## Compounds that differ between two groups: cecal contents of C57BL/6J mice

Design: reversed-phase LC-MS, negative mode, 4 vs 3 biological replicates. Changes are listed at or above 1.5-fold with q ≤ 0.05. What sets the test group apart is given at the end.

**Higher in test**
molecule,fold,replicates agreeing
Tauro-beta-muricholic acid,160x,4/4
Taurocholic acid,83x,4/4
Taurodeoxycholic acid,81x,4/4
Taurolithocholic acid,71x,4/4
Taurohyodeoxycholic acid or Tauroursodeoxycholic acid,46x,4/4
Cholic acid,17x,4/4
Taurochenodeoxycholic acid,15x,4/4
PGE1,5.8x,4/4
Chenodeoxycholic acid,5.2x,4/4
11-HETE,4.3x,2/2
Arachidonic acid,4.2x,4/4
beta-Muricholic acid,2.8x,4/4
9-HETE,2.7x,4/4
Adrenic acid,2.7x,4/4
Dihomo-gamma-linolenic acid,2.6x,4/4
12(S)-HETE,2.5x,4/4
15(S)-HETE,2.5x,4/4
Deoxycholic acid,2.5x,4/4
alpha-Muricholic acid,2.1x,4/4

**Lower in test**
compound,fold,replicates agreeing
EPA,2.9x,4/4

The two groups: high-fat diet (placebo water) vs chow diet. C57BL/6J mice, a strain prone to diet-induced obesity, were fed chow or a lard-based 60% fat diet from 7 to 11 weeks of age. The high-fat group received placebo drinking water. Cecal contents were profiled with a targeted negative-mode LC-MS panel covering fatty acids, bile acids and eicosanoids.

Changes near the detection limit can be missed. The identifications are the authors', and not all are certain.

Taurine-conjugated bile acids increase most, with tauro-beta-muricholic acid leading. Arachidonic acid, its derivatives adrenic acid and several HETEs also rise, and EPA falls.